Coronin-7 (pod-1) in Caenorhabditis elegans

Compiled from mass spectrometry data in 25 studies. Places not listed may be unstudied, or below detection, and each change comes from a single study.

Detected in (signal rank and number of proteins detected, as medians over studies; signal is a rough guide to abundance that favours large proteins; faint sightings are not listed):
whole animal; no. 550 of 4700 (4 studies, 450 to 720)
gonad; no. 480 of 2500 (1 study)
young adult; no. 700 of 4900 (3 studies, 620 to 1600)
whole organism; no. 750 of 4100 (6 studies, 520 to 930)
whole body; no. 850 of 4900 (6 studies, 460 to 1800)
intestine; no. 570 of 2100 (1 study)
whole worm; no. 520 of 1400 (1 study)
embryo; no. 680 of 1900 (1 study)
adult worm; no. 770 of 2100 (1 study)

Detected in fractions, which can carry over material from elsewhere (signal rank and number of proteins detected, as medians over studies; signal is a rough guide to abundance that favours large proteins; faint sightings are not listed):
whole animal, insoluble fraction; no. 370 of 3900 (1 study)
whole-animal lysate, soluble fraction; no. 720 of 4000 (1 study)
whole animal, polysomes; no. 660 of 2900 (1 study)
whole-animal lysate, insoluble fraction; no. 710 of 2700 (1 study)

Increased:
added Sip1 vs no added chaperone — insoluble fraction of lysate from non-synchronized hsp-17 deletion Caenorhabditis elegans heated at 37 °C — 2.6-fold (n=4)
cisplatin (300 ug/ml, 6 h) vs untreated — 1-day-old adult Caenorhabditis elegans wild-type worms — 1.4-fold (n=4)

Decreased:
daf-2(e1370) vs wild type, both at day 15 of adulthood — whole adult C. elegans worms — 1.9-fold (n=4)

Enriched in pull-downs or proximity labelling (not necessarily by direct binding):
Sip1 pull-down vs pre-immune serum control, at 37 °C — antiserum co-immunoprecipitations from lysate of mixed-stage Caenorhabditis elegans worms — 3.5-fold (n=3)
Hsp16.2 pull-down vs pre-immune serum control, at 37 °C — antiserum co-immunoprecipitations from lysate of mixed-stage Caenorhabditis elegans worms — 4.1-fold (n=3)
UV-crosslinked vs non-crosslinked oligo(dT) capture, vhl-1(ok161) mutant — oligo(dT) pull-downs from young adult vhl-1(ok161) mutant Caenorhabditis elegans worms — 6.4-fold (n=2)

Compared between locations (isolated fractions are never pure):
gonad vs intestine — Caenorhabditis elegans — 4.5-fold higher (n=3)